Marveld1 (MARVEL domain-containing protein 1), Mus musculus

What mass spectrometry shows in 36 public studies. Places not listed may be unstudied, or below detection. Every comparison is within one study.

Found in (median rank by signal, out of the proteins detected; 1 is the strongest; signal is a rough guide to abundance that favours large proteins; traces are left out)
• superior mesenteric artery: no. 170 of 2400 (1 study)
• glomerulus: no. 770 of 6300 (3 studies, 480 to 1800)
• liver sinusoidal endothelial cells: no. 1400 of 6500 (1 study)
• thoracic aorta: no. 1700 of 7900 (1 study)
• lung: no. 2600 of 8400 (5 studies, 2300 to 3700)
• aorta: no. 2000 of 4200 (2 studies, 1600 to 2400)
• kidney glomerulus: no. 3100 of 8800 (1 study)
• C2C12 myotubes: no. 2100 of 3600 (1 study)
• circle of Willis: no. 2300 of 4000 (1 study)
• subcutaneous adipose tissue: no. 3500 of 8700 (1 study)
• podocytes: no. 2300 of 3500 (1 study)
• colon: no. 3900 of 8200 (2 studies, 2900 to 4800)
• brown adipose tissue: no. 4000 of 7900 (1 study)
• stomach: no. 4100 of 8000 (2 studies, 3100 to 5000)
• sciatic nerve: no. 3500 of 5800 (2 studies, 2100 to 4800)
• fibroblasts: no. 4200 of 7900 (1 study)
• visceral adipose tissue: no. 4600 of 8700 (1 study)
• adipose tissue: no. 4000 of 6500 (1 study)
• small intestine: no. 4100 of 6900 (1 study)
• intestine: no. 4500 of 8000 (1 study)
• pancreatic cancer cells: no. 4400 of 7100 (1 study)
• embryonic fibroblasts: no. 4600 of 7700 (5 studies, 3200 to 5500)

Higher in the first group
• adenine-induced chronic kidney disease vs control diet, both vehicle-treated — tibial bone marrow of adult male C57BL/6JCrl mice — 2.1-fold (n=5)
• CYLD-deficient vs wild-type, day 3 of reprogramming — mouse embryonic fibroblasts and early iPSC colonies during reprogramming with Yamanaka factors — 2.1-fold (n=3)
• treadmill exercise training vs sedentary, both on a high-fat diet — liver of mice — 1.7-fold (n=8)
• 14-week-old vs 4-week-old females — sciatic nerve of C57BL/6J mice — 2.6-fold (n=3)

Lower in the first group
• day 3 vs day 0 of reprogramming, wild-type — mouse embryonic fibroblasts and early iPSC colonies during reprogramming with Yamanaka factors — 3.1-fold (n=3)
• day 3 vs day 0 of reprogramming, CYLD-deficient — mouse embryonic fibroblasts and early iPSC colonies during reprogramming with Yamanaka factors — 1.7-fold (n=3)
• medium from Atg7 knockout adipocytes vs medium from wild type adipocytes, both on high-fat diet — medium conditioned for 24 h by gonadal white adipose tissue adipocytes from high-fat-diet-fed mice — 2.5-fold (n=4)
• NPLC0393 vs no NPLC0393, both with CCl4 — liver of male C57BL/6 mice — 1.4-fold (n=3)
• high-fat diet vs normal chow diet — liver of mice — 1.9-fold (n=8)
• smooth muscle-specific LRP1 knockout vs wild type — superior mesenteric artery of 14-week-old mice — 8.8-fold (n=4)

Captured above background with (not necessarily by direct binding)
• ZDHHC20 Y181G vs wild-type ZDHHC20, both with C18-Bz palmitate probe — probe-labelled protein pull-downs from mouse PDA530 Met pancreatic cancer cells overexpressing ZDHHC20 — quantified only in Y181G ZDHHC20 (n=4)

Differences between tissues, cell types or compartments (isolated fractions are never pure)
• podocytes vs endothelial cells — Mus musculus — quantified only in podocyte (n=5)